**GH22266p (Dmel\CG13907), Drosophila melanogaster**

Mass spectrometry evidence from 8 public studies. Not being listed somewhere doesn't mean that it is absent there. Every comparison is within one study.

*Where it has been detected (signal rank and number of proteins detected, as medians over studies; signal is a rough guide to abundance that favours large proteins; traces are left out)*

head; no. 1900 of 5300 (3 studies, 910 to 2500)
flight muscle; no. 1600 of 2200 (1 study)
larva; no. 2700 of 5100 (2 studies, 2400 to 3100)
prepupa; no. 3200 of 6900 (1 study)

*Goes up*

fat body of third instar Drosophila melanogaster larvae; POLγ exonuclease-deficient mtDNA mutator vs tamas wild-type control: 4-fold (n=4)
dissected guts of adult female Drosophila melanogaster; P. entomophila infection (16 h) vs uninfected: 3-fold (n=5)

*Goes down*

indirect flight muscles of adult Drosophila melanogaster; salm knockdown vs wild type: 4.2-fold (n=2)

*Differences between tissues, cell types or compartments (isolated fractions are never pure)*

Drosophila melanogaster; jump muscle vs flight muscle: 2.3-fold lower (n=2)